**Escherichia coli ratB UPF0125 protein RatB**

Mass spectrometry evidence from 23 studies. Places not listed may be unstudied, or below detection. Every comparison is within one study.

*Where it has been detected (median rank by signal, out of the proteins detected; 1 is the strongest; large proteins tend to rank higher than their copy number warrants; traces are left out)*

* cultured cells (Escherichia coli with Escherichia virus T7) — rank 1200 of 2700 (1 study)
* cultured cells — rank 1100 of 2000 (16 studies, middle half 900 to 1200)
* cultured cells (Escherichia coli with Escherichia phage hildybeyeler) — rank 1400 of 2400 (1 study)
* biofilm — rank 1600 of 2400 (1 study)

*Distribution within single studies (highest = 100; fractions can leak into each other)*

* fractions of cultured cells: membranes 100, membrane vesicles, gradient fraction 4 91, membrane vesicles, gradient fraction 5 91, membrane vesicles, gradient fraction 2 80, down to membrane vesicles 38

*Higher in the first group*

* periplasmic hGH production (OmpA signal peptide) vs empty vector — Escherichia coli W3110 Δrha cells carrying a rhamnose-inducible expression vector, grown in LB — quantified only in OmpA-hGH (n=3)
* 90 min outgrowth vs stationary phase (0 min) — Escherichia coli K-12 cells growing in LB — 4.3-fold (n=2)
* hfq deletion vs wild type — Escherichia coli K-12 MG1655 cells grown in Gutnick minimal medium and nitrogen-starved for 24 h — 1.4-fold (n=3)